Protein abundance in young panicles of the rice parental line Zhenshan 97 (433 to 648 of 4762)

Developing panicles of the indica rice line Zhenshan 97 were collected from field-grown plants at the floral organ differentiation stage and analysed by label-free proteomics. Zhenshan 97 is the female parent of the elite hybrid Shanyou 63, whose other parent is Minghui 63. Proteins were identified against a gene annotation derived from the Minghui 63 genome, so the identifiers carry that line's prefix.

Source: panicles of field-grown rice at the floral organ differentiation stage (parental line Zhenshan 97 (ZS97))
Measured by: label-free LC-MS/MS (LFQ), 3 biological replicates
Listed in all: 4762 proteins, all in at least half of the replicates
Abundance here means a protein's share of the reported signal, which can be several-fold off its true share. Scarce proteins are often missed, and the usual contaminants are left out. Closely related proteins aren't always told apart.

| rank | gene or accession | protein | abundance (%) |
| --- | --- | --- | --- |
| 433 | OsMH_01T0023700.2 | 66 kDa stress protein | 0.052 |
| 434 | OsMH_03T0069700.1 | eukaryotic translation initiation factor 3 subunit K | 0.052 |
| 435 | OsMH_09T0353200.1 | triosephosphate isomerase, chloroplastic | 0.051 |
| 436 | OsMH_10T0228800.2 | delta(24)-sterol reductase | 0.051 |
| 437 | OsMH_01T0606300.1 | aldo-keto reductase family 4 member C10 | 0.051 |
| 438 | OsMH_03T0131400.1 | enolase-like | 0.051 |
| 439 | OsMH_02T0492900.1 | enhancer of mRNA-decapping protein 4 | 0.051 |
| 440 | OsMH_03T0011100.1 | heat shock 70 kDa protein, mitochondrial | 0.051 |
| 441 | OsMH_09T0358400.1 | aspartic proteinase-like protein 1 | 0.05 |
| 442 | OsMH_03T0200800.3 | zinc finger CCCH domain-containing protein 22 isoform X2 | 0.05 |
| 443 | OsMH_12T0310700.1 | diaminopimelate epimerase, chloroplastic | 0.05 |
| 444 | OsMH_08T0136400.1 | putative glucose-6-phosphate 1-epimerase | 0.05 |
| 445 | OsMH_03T0212100.1 | 60S ribosomal protein L22-2 | 0.05 |
| 446 | OsMH_08T0427400.3 | glycine--tRNA ligase, mitochondrial 1 | 0.05 |
| 447 | OsMH_01T0716200.1 | cysteine synthase | 0.05 |
| 448 | OsMH_01T0579000.1 | protein MOR1 isoform X2 | 0.05 |
| 449 | OsMH_12T0337500.3 | LOW QUALITY PROTEIN: flowering locus K homology domain | 0.05 |
| 450 | OsMH_02T0379800.1 | isocitrate dehydrogenase | 0.05 |
| 451 | OsMH_01T0690500.3 | uridine 5-monophosphate synthase | 0.05 |
| 452 | OsMH_08T0378600.1 | 14-3-3-like protein GF14-A | 0.05 |
| 453 | OsMH_12T0337400.1 | probable ureidoglycolate hydrolase | 0.05 |
| 454 | OsMH_06T0472300.1 | probable histone acetyltransferase HAC-like 2 | 0.05 |
| 455 | OsMH_12T0085400.1 | zinc-finger homeodomain protein 3 | 0.05 |
| 456 | OsMH_03T0217900.1 | nucleolar protein 56 | 0.049 |
| 457 | OsMH_10T0367700.1 | 60S ribosomal protein L27-3 | 0.049 |
| 458 | OsMH_01T0688500.2 | pyrroline-5-carboxylate reductase | 0.049 |
| 459 | OsMH_09T0332600.1 | multiple organellar RNA editing factor 8, chloroplastic/mitochondrial | 0.049 |
| 460 | OsMH_01T0708100.1 | UDP-D-apiose/UDP-D-xylose synthase | 0.049 |
| 461 | OsMH_11T0396600.1 | WD repeat-containing protein VIP3 | 0.049 |
| 462 | OsMH_02T0480200.1 | carbamoyl-phosphate synthase small chain, chloroplastic isoform X3 | 0.049 |
| 463 | OsMH_01T0162900.1 | isocitrate dehydrogenase | 0.049 |
| 464 | OsMH_05T0383100.1 | phosphoglycerate kinase, chloroplastic | 0.049 |
| 465 | OsMH_01T0450700.1 | V-type proton ATPase subunit E | 0.049 |
| 466 | OsMH_02T0526400.1 | SNW/SKI-interacting protein | 0.048 |
| 467 | OsMH_05T0002400.2 | photosynthetic NDH subunit of lumenal location 5, chloroplastic | 0.048 |
| 468 | OsMH_07T0223100.2 | dihydrolipoyllysine-residue acetyltransferase component 3 of pyruvate dehydrogenase complex,mitochondrial isoform X2 | 0.048 |
| 469 | OsMH_07T0373900.1 | polygalacturonase inhibitor 1 | 0.048 |
| 470 | OsMH_11T0026500.1 | bifunctional aspartokinase/homoserine dehydrogenase 1 isoform X2 | 0.048 |
| 471 | OsMH_09T0064700.1 | serine/threonine-protein phosphatase 2A 65 kDa regulatory subunit A beta isoform isoform X1[Oryza sativa Japonica Group] | 0.048 |
| 472 | OsMH_03T0628400.2 | LOW QUALITY PROTEIN: nuclear pore complex protein NUP1 | 0.048 |
| 473 | OsMH_01T0087000.3 | DEAD-box ATP-dependent RNA helicase 20 | 0.048 |
| 474 | OsMH_03T0538100.2 | 60S ribosomal protein L13a-4 | 0.048 |
| 475 | OsMH_05T0422700.1 | chaperonin CPN60-like 2, mitochondrial | 0.047 |
| 476 | OsMH_09T0380500.1 | nuclear pore complex protein GP210 isoform X2 | 0.047 |
| 477 | OsMH_09T0284000.1 | protein disulfide isomerase-like 2-3 | 0.047 |
| 478 | OsMH_03T0053100.1 | probable histone H2A variant 1 | 0.047 |
| 479 | OsMH_03T0477700.1 | heterogeneous nuclear ribonucleoprotein A1, A2/B1 homolog | 0.047 |
| 480 | OsMH_01T0668200.1 | probable mitochondrial import receptor subunit TOM20 | 0.046 |
| 481 | OsMH_04T0022300.1 | pyruvate dehydrogenase E1 component subunit alpha-3, chloroplastic | 0.046 |
| 482 | OsMH_03T0538300.1 | PLASMODESMATA CALLOSE-BINDING PROTEIN 2 | 0.046 |
| 483 | OsMH_06T0067100.1 | proteasome subunit alpha type-4-1 | 0.046 |
| 484 | OsMH_05T0192600.1 | acetyl-CoA carboxylase 2 | 0.046 |
| 485 | OsMH_10T0373900.1 | pyruvate kinase isozyme G, chloroplastic isoform X1 | 0.046 |
| 486 | OsMH_05T0425500.3 | RAN GTPase-activating protein 1 | 0.046 |
| 487 | OsMH_07T0310600.2 | large proline-rich protein BAG6 isoform X1 | 0.046 |
| 488 | OsMH_10T0322200.1 | methionine aminopeptidase 1A | 0.045 |
| 489 | OsMH_01T0037200.2 | leucine-rich repeat extensin-like protein 2 | 0.045 |
| 490 | OsMH_01T0383200.1 | mitochondrial outer membrane protein porin 3 | 0.045 |
| 491 | OsMH_04T0520000.1 | COP9 signalosome complex subunit 5b | 0.045 |
| 492 | OsMH_01T0704200.1 | actin-97 | 0.045 |
| 493 | OsMH_07T0353400.1 | serine/arginine repetitive matrix protein 2 | 0.045 |
| 494 | OsMH_08T0447200.1 | 40S ribosomal protein S25-2 | 0.045 |
| 495 | OsMH_06T0076000.1 | serine/arginine-rich splicing factor RSZ21A | 0.045 |
| 496 | OsMH_05T0428100.1 | M protein, serotype 5 | 0.045 |
| 497 | OsMH_06T0333600.1 | 60S ribosomal protein L11 | 0.045 |
| 498 | OsMH_05T0379000.1 | proteasome subunit alpha type-3-like | 0.045 |
| 499 | OsMH_07T0380000.1 | tubulin alpha-1 chain | 0.045 |
| 500 | OsMH_01T0163600.1 | pyruvate kinase, cytosolic isozyme | 0.045 |
| 501 | OsMH_07T0308100.1 | ATP synthase subunit delta, mitochondrial | 0.045 |
| 502 | OsMH_01T0591400.1 | malate dehydrogenase, chloroplastic | 0.045 |
| 503 | OsMH_01T0584300.2 | methionine--tRNA ligase, cytoplasmic | 0.044 |
| 504 | OsMH_02T0571300.3 | glutathione reductase, cytosolic | 0.044 |
| 505 | OsMH_02T0463600.1 | acetylornithine deacetylase | 0.044 |
| 506 | OsMH_03T0557900.1 | actin-related protein 7 | 0.044 |
| 507 | OsMH_11T0263400.1 | probable bifunctional methylthioribulose-1-phosphate dehydratase/enolase-phosphatase E1 | 0.044 |
| 508 | OsMH_03T0209000.1 | protein pleiotropic regulatory locus 1 | 0.044 |
| 509 | OsMH_04T0280600.1 | eukaryotic translation initiation factor 3 subunit H | 0.044 |
| 510 | OsMH_01T0207000.1 | S-adenosylmethionine synthase 2 | 0.044 |
| 511 | OsMH_12T0087000.1 | 2-dehydro-3-deoxyphosphooctonate aldolase 1 | 0.044 |
| 512 | OsMH_02T0405700.3 | glycolipid transfer protein 1 | 0.044 |
| 513 | OsMH_08T0122400.1 | 3-hydroxyacyl-[acyl-carrier-protein] dehydratase FabZ isoform X3 | 0.044 |
| 514 | OsMH_08T0339200.1 | zinc-finger homeodomain protein 10 isoform X2 | 0.044 |
| 515 | OsMH_03T0624000.3 | protein EXPORTIN 1A isoform X1 | 0.044 |
| 516 | OsMH_07T0413500.1 | 60S ribosomal protein L27a-2 | 0.043 |
| 517 | OsMH_12T0252200.2 | ubiquitin carboxyl-terminal hydrolase 12 isoform X3 | 0.043 |
| 518 | OsMH_01T0339700.1 | DNA-damage-repair/toleration protein DRT102 | 0.043 |
| 519 | OsMH_12T0057100.1 | WD repeat-containing protein 48 | 0.043 |
| 520 | OsMH_04T0521700.1 | peroxidase 16 | 0.043 |
| 521 | OsMH_03T0556100.1 | inosine-5-monophosphate dehydrogenase | 0.043 |
| 522 | OsMH_03T0527800.1 | protein ECERIFERUM 26-like | 0.043 |
| 523 | OsMH_04T0003600.1 | eukaryotic translation initiation factor 3 subunit M | 0.043 |
| 524 | OsMH_02T0073700.1 | protein CYPRO4 | 0.043 |
| 525 | OsMH_08T0235500.1 | protein GrpE isoform X1 | 0.043 |
| 526 | OsMH_02T0556300.1 | probable steroid-binding protein 3 | 0.043 |
| 527 | OsMH_10T0384100.6 | actin-2 | 0.043 |
| 528 | OsMH_12T0308100.1 | probable prefoldin subunit 3 | 0.042 |
| 529 | OsMH_07T0308600.1 | ras-related protein RABH1b | 0.042 |
| 530 | OsMH_06T0060000.1 | ribonucleoside-diphosphate reductase large subunit | 0.042 |
| 531 | OsMH_06T0061700.1 | zinc finger CCCH domain-containing protein 40 | 0.042 |
| 532 | OsMH_07T0478400.2 | 26S protease regulatory subunit 4 homolog | 0.042 |
| 533 | OsMH_02T0485200.1 | ribose-phosphate pyrophosphokinase 4 | 0.042 |
| 534 | OsMH_02T0227300.2 | probable diaminopimelate decarboxylase, chloroplastic | 0.042 |
| 535 | OsMH_08T0413100.2 | oligouridylate-binding protein 1B | 0.042 |
| 536 | OsMH_03T0600100.1 | phosphoribosylformylglycinamidine cyclo-ligase, chloroplastic | 0.042 |
| 537 | OsMH_07T0013700.3 | casein kinase II subunit alpha | 0.042 |
| 538 | OsMH_08T0206900.1 | polyadenylate-binding protein 2 | 0.042 |
| 539 | OsMH_02T0367200.1 | 14-3-3-like protein GF14-E isoform X1 | 0.042 |
| 540 | OsMH_05T0192800.1 | lactoylglutathione lyase | 0.042 |
| 541 | OsMH_02T0559400.2 | DNA replication licensing factor MCM5 | 0.042 |
| 542 | OsMH_12T0372000.2 | plasma membrane ATPase 1 | 0.042 |
| 543 | OsMH_06T0416800.2 | isoleucine--tRNA ligase, cytoplasmic | 0.042 |
| 544 | OsMH_03T0603700.1 | actin-3 | 0.041 |
| 545 | OsMH_03T0520200.4 | probable NOT transcription complex subunit VIP2 isoform X2 | 0.041 |
| 546 | OsMH_03T0279300.1 | 60S ribosomal protein L27a-3 | 0.041 |
| 547 | OsMH_03T0504500.3 | putative 3,4-dihydroxy-2-butanone kinase | 0.041 |
| 548 | OsMH_03T0580000.1 | cytochrome b-c1 complex subunit 7 | 0.041 |
| 549 | OsMH_02T0351400.1 | glyoxylate/succinic semialdehyde reductase 1 | 0.041 |
| 550 | OsMH_01T0420800.2 | protein SGT1 homolog | 0.041 |
| 551 | OsMH_02T0290600.2 | ras GTPase-activating protein-binding protein 1 isoform X1 | 0.041 |
| 552 | OsMH_01T0349300.1 | ubiquitin carboxyl-terminal hydrolase 6 | 0.041 |
| 553 | OsMH_08T0067400.1 | protein RAE1 | 0.041 |
| 554 | OsMH_01T0299400.1 | 2-hydroxyacyl-CoA lyase | 0.041 |
| 555 | OsMH_03T0578500.1 | DEAD-box ATP-dependent RNA helicase 37 | 0.041 |
| 556 | OsMH_03T0210700.1 | 60S ribosomal protein L18-3 | 0.041 |
| 557 | OsMH_10T0371900.1 | eukaryotic translation initiation factor 3 subunit B | 0.041 |
| 558 | OsMH_07T0021500.1 | phospholipase A-2-activating protein | 0.041 |
| 559 | OsMH_11T0340600.2 | putative H/ACA ribonucleoprotein complex subunit 1-like protein 1 | 0.041 |
| 560 | OsMH_02T0111100.1 | aminopeptidase M1-A | 0.041 |
| 561 | OsMH_05T0348500.1 | universal stress protein A-like protein isoform X2 | 0.041 |
| 562 | OsMH_02T0585500.1 | pentatricopeptide repeat-containing protein At1g61870, mitochondrial | 0.041 |
| 563 | OsMH_03T0203100.1 | hydroxyacylglutathione hydrolase cytoplasmic | 0.04 |
| 564 | OsMH_03T0166200.1 | protein IN2-1 homolog B | 0.04 |
| 565 | OsMH_01T0264000.3 | bifunctional 3-dehydroquinate dehydratase/shikimate dehydrogenase, chloroplastic | 0.04 |
| 566 | OsMH_01T0514000.1 | reticulon-like protein B1 | 0.04 |
| 567 | OsMH_03T0462500.1 | glycine-rich RNA-binding protein 2 | 0.04 |
| 568 | OsMH_06T0013600.1 | multiple organellar RNA editing factor 2, chloroplastic | 0.04 |
| 569 | OsMH_02T0446200.3 | protein argonaute 1A isoform X1 | 0.04 |
| 570 | OsMH_05T0332100.1 | 3-hydroxyacyl-[acyl-carrier-protein] dehydratase FabZ isoform X2 | 0.04 |
| 571 | OsMH_01T0451600.1 | Werner Syndrome-like exonuclease | 0.04 |
| 572 | OsMH_12T0298200.1 | universal stress protein MT2085 isoform X2 | 0.04 |
| 573 | OsMH_01T0633200.1 | probable pectinesterase/pectinesterase inhibitor 51 | 0.04 |
| 574 | OsMH_07T0115300.1 | eukaryotic translation initiation factor 3 subunit E | 0.04 |
| 575 | OsMH_03T0208300.1 | fumarate hydratase 1, mitochondrial | 0.04 |
| 576 | OsMH_04T0531700.2 | ubiquitin-conjugating enzyme E2 28 | 0.04 |
| 577 | OsMH_03T0125500.2 | 26S proteasome non-ATPase regulatory subunit 4 homolog | 0.04 |
| 578 | OsMH_03T0008000.1 | transcription factor BTF3 homolog 4 | 0.04 |
| 579 | OsMH_05T0247200.1 | patellin-6 | 0.04 |
| 580 | OsMH_03T0499400.1 | threonine dehydratase biosynthetic, chloroplastic | 0.04 |
| 581 | OsMH_07T0316100.2 | squamosa promoter-binding-like protein 13 | 0.04 |
| 582 | OsMH_03T0123600.1 | small nuclear ribonucleoprotein SmD3b | 0.04 |
| 583 | OsMH_03T0621800.1 | outer envelope pore protein 24, chloroplastic | 0.04 |
| 584 | OsMH_01T0176100.3 | putative L-cysteine desulfhydrase 1 isoform X1 | 0.04 |
| 585 | OsMH_03T0099700.1 | protein transport protein Sec61 subunit alpha-like isoform X1 | 0.039 |
| 586 | OsMH_04T0299700.1 | dihydrolipoyllysine-residue succinyltransferase component of 2-oxoglutarate dehydrogenase complex 1, mitochondrial isoform X1 | 0.039 |
| 587 | OsMH_08T0016200.3 | succinate dehydrogenase [ubiquinone] iron-sulfur subunit 1, mitochondrial isoform X2 | 0.039 |
| 588 | OsMH_08T0423600.1 | glutamate-1-semialdehyde 2,1-aminomutase, chloroplastic | 0.039 |
| 589 | OsMH_05T0436000.1 | 60S ribosomal protein L35a-2 | 0.039 |
| 590 | OsMH_11T0061300.1 | coatomer subunit beta-1 | 0.039 |
| 591 | OsMH_02T0027600.1 | upstream activation factor subunit spp27 | 0.039 |
| 592 | OsMH_01T0156800.1 | cysteine proteinase inhibitor 12 | 0.039 |
| 593 | OsMH_05T0118500.1 | eukaryotic translation initiation factor 3 subunit L | 0.039 |
| 594 | OsMH_03T0583800.1 | peptidyl-prolyl cis-trans isomerase CYP22 | 0.039 |
| 595 | OsMH_03T0216000.1 | nuclear pore complex protein NUP93A | 0.039 |
| 596 | OsMH_09T0219100.1 | leucine--tRNA ligase, cytoplasmic | 0.039 |
| 597 | OsMH_12T0145100.1 | zinc finger CCCH domain-containing protein 65 isoform X4 | 0.039 |
| 598 | OsMH_01T0538200.1 | probable glutathione S-transferase GSTF2 | 0.039 |
| 599 | OsMH_05T0029200.1 | long chain acyl-CoA synthetase 1 | 0.039 |
| 600 | OsMH_02T0329900.1 | 2-Cys peroxiredoxin BAS1, chloroplastic | 0.039 |
| 601 | OsMH_07T0080400.1 | SEC12-like protein 1 | 0.038 |
| 602 | OsMH_02T0416000.1 | ATP-dependent Clp protease proteolytic subunit | 0.038 |
| 603 | OsMH_05T0419300.1 | probable aldehyde dehydrogenase | 0.038 |
| 604 | OsMH_09T0216500.1 | enolase 1, chloroplastic | 0.038 |
| 605 | OsMH_04T0500000.1 | xyloglucan endotransglucosylase/hydrolase protein 9 isoform X2 | 0.038 |
| 606 | OsMH_10T0265200.2 | translin | 0.038 |
| 607 | OsMH_08T0438900.1 | acyl carrier protein 3, chloroplastic | 0.038 |
| 608 | OsMH_07T0022500.1 | RNA-binding protein Musashi homolog Rbp6 | 0.038 |
| 609 | OsMH_07T0375700.1 | protein TIME FOR COFFEE | 0.038 |
| 610 | OsMH_05T0389600.1 | sulfite reductase [ferredoxin], chloroplastic | 0.038 |
| 611 | OsMH_03T0516700.1 | GRF1-interacting factor 1 | 0.038 |
| 612 | OsMH_02T0569000.1 | leucine-rich repeat extensin-like protein 1 | 0.038 |
| 613 | OsMH_02T0575300.1 | probable voltage-gated potassium channel subunit beta | 0.038 |
| 614 | OsMH_10T0198700.1 | glutamate--tRNA ligase, cytoplasmic | 0.038 |
| 615 | OsMH_03T0208200.1 | 60S ribosomal protein L19-1 | 0.038 |
| 616 | OsMH_02T0020600.1 | NADP-dependent D-sorbitol-6-phosphate dehydrogenase | 0.038 |
| 617 | OsMH_07T0041000.1 | probable LRR receptor-like serine/threonine-protein kinase At4g20940 | 0.038 |
| 618 | OsMH_02T0487500.1 | fatty acid desaturase DES2 | 0.038 |
| 619 | OsMH_10T0246700.1 | GDP-mannose 3,5-epimerase 1 | 0.038 |
| 620 | OsMH_03T0100000.1 | hornerin isoform X2 | 0.037 |
| 621 | OsMH_03T0570600.1 | 60S ribosomal protein L4 | 0.037 |
| 622 | OsMH_03T0617500.1 | transcription factor BTF3 homolog 4 | 0.037 |
| 623 | OsMH_04T0428400.1 | T-complex protein 1 subunit alpha | 0.037 |
| 624 | OsMH_01T0585500.1 | non-specific lipid-transfer protein 1 | 0.037 |
| 625 | OsMH_05T0048800.1 | universal stress protein A-like protein | 0.037 |
| 626 | OsMH_01T0066600.1 | DEAD-box ATP-dependent RNA helicase 14 isoform X2 | 0.037 |
| 627 | OsMH_07T0399400.1 | eukaryotic translation initiation factor 5A | 0.037 |
| 628 | OsMH_07T0437900.1 | 10 kDa chaperonin | 0.037 |
| 629 | OsMH_07T0462000.1 | 60S ribosomal protein L22-2 | 0.036 |
| 630 | OsMH_07T0312700.1 | GTPase activating protein 1-like | 0.036 |
| 631 | OsMH_02T0585700.1 | probable cytosolic oligopeptidase A | 0.036 |
| 632 | OsMH_07T0203100.1 | nuclear pore complex protein NUP54 | 0.036 |
| 633 | OsMH_01T0544200.1 | signal recognition particle 54 kDa protein 2 | 0.036 |
| 634 | OsMH_01T0663300.3 | peptidyl-prolyl cis-trans isomerase FKBP15-1 isoform X1 | 0.036 |
| 635 | OsMH_05T0081200.4 | proteasome subunit beta type-7-A | 0.036 |
| 636 | OsMH_01T0394600.1 | protein ASPARTIC PROTEASE IN GUARD CELL 2 isoform X1 | 0.036 |
| 637 | OsMH_07T0143700.1 | protein transport protein SEC13 homolog B | 0.036 |
| 638 | OsMH_02T0004700.1 | dihydrolipoyllysine-residue acetyltransferase component 2 of pyruvate dehydrogenase complex,mitochondrial | 0.036 |
| 639 | OsMH_07T0289700.1 | arginine/serine-rich protein PNISR isoform X2 | 0.036 |
| 640 | OsMH_05T0199700.1 | dolichyl-diphosphooligosaccharide--protein glycosyltransferase subunit 1A | 0.036 |
| 641 | OsMH_05T0053000.2 | arginine--tRNA ligase, cytoplasmic isoform X1 | 0.036 |
| 642 | OsMH_02T0156700.1 | peroxisomal fatty acid beta-oxidation multifunctional protein | 0.036 |
| 643 | OsMH_02T0134800.4 | probable splicing factor 3A subunit 1 | 0.035 |
| 644 | OsMH_02T0404500.1 | protein ECERIFERUM 1 | 0.035 |
| 645 | OsMH_02T0061800.3 | cullin-associated NEDD8-dissociated protein 1 | 0.035 |
| 646 | OsMH_03T0416000.1 | probable N-acetyl-gamma-glutamyl-phosphate reductase, chloroplastic | 0.035 |
| 647 | OsMH_02T0380000.1 | elongation factor Tu, chloroplastic | 0.035 |
| 648 | OsMH_05T0468600.1 | pistil-specific extensin-like protein | 0.035 |